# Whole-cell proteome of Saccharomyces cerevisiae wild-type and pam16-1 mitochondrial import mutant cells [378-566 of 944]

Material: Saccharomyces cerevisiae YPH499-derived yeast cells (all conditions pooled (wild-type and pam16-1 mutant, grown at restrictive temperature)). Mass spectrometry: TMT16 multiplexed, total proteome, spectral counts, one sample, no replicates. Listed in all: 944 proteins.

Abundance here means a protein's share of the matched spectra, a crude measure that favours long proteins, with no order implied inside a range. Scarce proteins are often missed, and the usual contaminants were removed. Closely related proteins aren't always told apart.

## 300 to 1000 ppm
ADE6 – Phosphoribosylformylglycinamidine synthase
AIM2 – Protein AIM2
AIM9 – Altered inheritance of mitochondria protein 9, mitochondrial
ALT1 – Alanine aminotransferase, mitochondrial
APD1 – Actin patches distal protein 1
ARP3 – Actin-related protein 3
ARX1 – Probable metalloprotease ARX1
ATP11 – Protein ATP11, mitochondrial
ATP15 – ATP synthase subunit epsilon, mitochondrial
ATP19 – ATP synthase subunit K, mitochondrial
ATP20 – ATP synthase subunit g, mitochondrial
ATP4 – ATP synthase subunit 4, mitochondrial
BAT2 – Branched-chain-amino-acid aminotransferase, cytosolic
BBC1 – Myosin tail region-interacting protein MTI1
BNA1 – 3-hydroxyanthranilate 3,4-dioxygenase
CAP1 – F-actin-capping protein subunit alpha
CAP2 – F-actin-capping protein subunit beta
CBP6 – Cytochrome B pre-mRNA-processing protein 6
CCT2 – T-complex protein 1 subunit beta
CDC3 – Cell division control protein 3
CDC33 – Eukaryotic translation initiation factor 4E
CLC1 – Clathrin light chain
COX5A/COX5B – Cytochrome c oxidase subunit 5A, mitochondrial
CRC1 – Mitochondrial carnitine carrier
CUE5 – Ubiquitin-binding protein CUE5
CYB2 – L-lactate dehydrogenase (cytochrome)
CYC1 – Cytochrome c isoform 1
CYC3 – Holocytochrome-c synthase
DEF1 – RNA polymerase II degradation factor 1
DLD2 – D-2-hydroxyglutarate--pyruvate transhydrogenase DLD2
DYS1 – Deoxyhypusine synthase
EAP1 – Protein EAP1
ECM33 – Cell wall protein ECM33
EDE1 – EH domain-containing and endocytosis protein 1
FCY1 – Cytosine deaminase
FMP16 – Protein FMP16, mitochondrial
FMP41 – Oxaloacetate tautomerase FMP41, mitochondrial
FMP46 – Putative redox protein FMP46, mitochondrial
FPR3 – Peptidyl-prolyl cis-trans isomerase
FUR1 – Uracil phosphoribosyltransferase
GCV3 – Glycine cleavage system H protein, mitochondrial
GDI1 – Rab GDP-dissociation inhibitor
GGC1 – Mitochondrial GTP/GDP carrier protein 1
GLO1 – Glyoxalase I
GLO2 – Hydroxyacylglutathione hydrolase, cytoplasmic isozyme
GLO3 – ADP-ribosylation factor GTPase-activating protein GLO3
GRE1 – Protein GRE1
GRS1 – Glycine--tRNA ligase 1, mitochondrial
GSP1 – GTP-binding nuclear protein GSP1/CNR1
HHF1 – Histone H4
HIS4 – Histidine biosynthesis trifunctional protein
HIS7 – Imidazole glycerol phosphate synthase hisHF
HMF1 – Protein HMF1
HNT1 – Adenosine 5'-monophosphoramidase HNT1
HRP1 – Nuclear polyadenylated RNA-binding protein 4
HSC82 – ATP-dependent molecular chaperone HSC82
HSP78 – Heat shock protein 78, mitochondrial
HYR1 – Glutathione peroxidase-like peroxiredoxin HYR1
IDI1 – Isopentenyl-diphosphate delta-isomerase
IDP2/IDP3 – Isocitrate dehydrogenase [NADP] cytoplasmic
IGD1 – Inhibitor of glycogen debranching 1
INH1 – F(1)-ATPase inhibitor IF(1), mitochondrial
KES1 – Oxysterol-binding protein homolog 4
LHP1 – La protein homolog
LYS20/LYS21 – Homocitrate synthase, cytosolic isozyme
MAP1 – Methionine aminopeptidase 1
MCA1 – Metacaspase-1
MDJ1 – DnaJ homolog 1, mitochondrial
MDY2 – Ubiquitin-like protein MDY2
MGE1 – GrpE protein homolog, mitochondrial
MIX14 – Mitochondrial intermembrane space cysteine motif-containing protein MIX14
MMS2 – Ubiquitin-conjugating enzyme variant MMS2
MRPL1 – Large ribosomal subunit protein uL1m
MRPL19 – Large ribosomal subunit protein uL11m
MRPL33 – Large ribosomal subunit protein uL30m
MRPL40 – Large ribosomal subunit protein uL24m
MRPS8 – Small ribosomal subunit protein uS8m
MSC3 – Meiotic sister-chromatid recombination protein 3
MVD1 – Diphosphomevalonate decarboxylase
NAT5 – N-alpha-acetyltransferase NAT5
NDE1 – External NADH-ubiquinone oxidoreductase 1, mitochondrial
NFU1 – NifU-like protein, mitochondrial
NHP2 – H/ACA ribonucleoprotein complex subunit NHP2
NHP6A – Non-histone chromosomal protein 6A
NHP6B – Non-histone chromosomal protein 6B
NIP7 – 60S ribosome subunit biogenesis protein NIP7
NNR1 – NAD(P)H-hydrate epimerase
OM14 – Mitochondrial outer membrane protein OM14
OSH6 – Oxysterol-binding protein homolog 6
PAA1 – Polyamine N-acetyltransferase 1
PAN1 – Actin cytoskeleton-regulatory complex protein PAN1
PDX3 – Pyridoxamine 5'-phosphate oxidase
PFK1 – ATP-dependent 6-phosphofructokinase subunit alpha
PFK2 – ATP-dependent 6-phosphofructokinase subunit beta
PGM2 – Phosphoglucomutase 2
PRE3 – Proteasome subunit beta type-1
PRE4 – Proteasome subunit beta type-7
PRE6 – Proteasome subunit alpha type-4
PRE7 – Proteasome subunit beta type-6
PRO3 – Pyrroline-5-carboxylate reductase
PUB1 – Nuclear and cytoplasmic polyadenylated RNA-binding protein PUB1
PUP2 – Proteasome subunit alpha type-5
RAS2 – Ras-like protein 2
RBL2 – Tubulin-specific chaperone A
RCN2 – Regulator of calcineurin 2
RDL2 – Thiosulfate sulfurtransferase RDL2, mitochondrial
RIB4 – 6,7-dimethyl-8-ribityllumazine synthase
RIM1 – Single-stranded DNA-binding protein RIM1, mitochondrial
RKI1 – Ribose-5-phosphate isomerase
RNA15 – mRNA 3'-end-processing protein RNA15
RPC40 – DNA-directed RNA polymerases I and III subunit RPAC1
RPL16A – Large ribosomal subunit protein uL13A
RPL19A/RPL19B – Large ribosomal subunit protein eL19A
RPL22A – Large ribosomal subunit protein eL22A
RPL24A – Large ribosomal subunit protein eL24A
RPL27A/RPL27B – Large ribosomal subunit protein eL27A
RPL30 – Large ribosomal subunit protein eL30
RPL37A – Large ribosomal subunit protein eL37A
RPL43A/RPL43B – Large ribosomal subunit protein eL43A
RPL6A – Large ribosomal subunit protein eL6A
RPN11 – Ubiquitin carboxyl-terminal hydrolase RPN11
RPN12 – 26S proteasome regulatory subunit RPN12
RPN8 – 26S proteasome regulatory subunit RPN8
RPS10B/RPS10A – Small ribosomal subunit protein eS10B
RPS18A/RPS18B – Small ribosomal subunit protein uS13A
RPS25B/RPS25A – Small ribosomal subunit protein eS25B
RPS27A/RPS27B – Small ribosomal subunit protein eS27A
RPS29A – Small ribosomal subunit protein uS14A
RPS29B – Small ribosomal subunit protein uS14B
RPS30A/RPS30B – Small ribosomal subunit protein eS30A
RPT1 – 26S proteasome regulatory subunit 7 homolog
RPT3 – 26S proteasome regulatory subunit 6B homolog
RPT6 – 26S proteasome regulatory subunit 8 homolog
RRS1 – Regulator of ribosome biosynthesis
RSM24 – Small ribosomal subunit protein mS35
RTC3 – Restriction of telomere capping protein 3
SBA1 – Co-chaperone protein SBA1
SCD6 – Protein SCD6
SCP160 – Protein SCP160
SDH8 – Succinate dehydrogenase assembly factor 4, mitochondrial
SDS22 – Protein phosphatase 1 regulatory subunit SDS22
SEC14 – SEC14 cytosolic factor
SEC65 – Signal recognition particle subunit SEC65
SFC1 – Succinate/fumarate mitochondrial transporter
SGN1 – RNA-binding protein SGN1
SMT3 – Ubiquitin-like protein SMT3
SNZ1 – Pyridoxal 5'-phosphate synthase subunit SNZ1
SOL1 – 6-phosphogluconolactonase-like protein 1
SPE3 – Spermidine synthase SPE3
TEF4 – Elongation factor 1-gamma 2
THO1 – Protein THO1
THR4 – Threonine synthase
TIF34 – Eukaryotic translation initiation factor 3 subunit I
TIF35 – Eukaryotic translation initiation factor 3 subunit G
TIM13 – Mitochondrial import inner membrane translocase subunit TIM13
TIM8 – Mitochondrial import inner membrane translocase subunit TIM8
TIM9 – Mitochondrial import inner membrane translocase subunit TIM9
TKL2 – Transketolase 2
TMA10 – Translation machinery-associated protein 10
TMA20 – Translation machinery-associated protein 20
TMA7 – Translation machinery-associated protein 7
TOM22 – Mitochondrial import receptor subunit TOM22
TRP2 – Anthranilate synthase component 1
TWF1 – Twinfilin-1
TY1B-H/TY1A-DR4/TY1B-DR5/… – Transposon Ty1-H Gag-Pol polyprotein
TYS1 – Tyrosine--tRNA ligase, cytoplasmic
UGA1 – 4-aminobutyrate aminotransferase
UGP1 – UTP--glucose-1-phosphate uridylyltransferase
URA4 – Dihydroorotase
UTH1/NCA3 – Probable secreted beta-glucosidase UTH1
VMA10 – V-type proton ATPase subunit G
YAR1 – Ankyrin repeat-containing protein YAR1
YBR085C-A – Uncharacterized protein YBR085C-A
YGP1 – Protein YGP1
YHR097C – Uncharacterized protein YHR097C
YHR138C – Uncharacterized protein YHR138C
YJR096W – Uncharacterized oxidoreductase YJR096W
YKE2 – Prefoldin subunit 6
YLR257W – Uncharacterized protein YLR257W
YMR074C – Uncharacterized protein YMR074C
YMR090W – UPF0659 protein YMR090W
YMR295C – Uncharacterized protein YMR295C
YMR321C/SAM4 – Putative uncharacterized protein YMR321C
YNL195C – Uncharacterized protein YNL195C
YPR1 – Aldehyde reductase YPR1
YPR172W – Pyridoxamine 5'-phosphate oxidase homolog
YSA1 – ADP-ribose pyrophosphatase
ZEO1 – Protein ZEO1
ZWF1 – Glucose-6-phosphate 1-dehydrogenase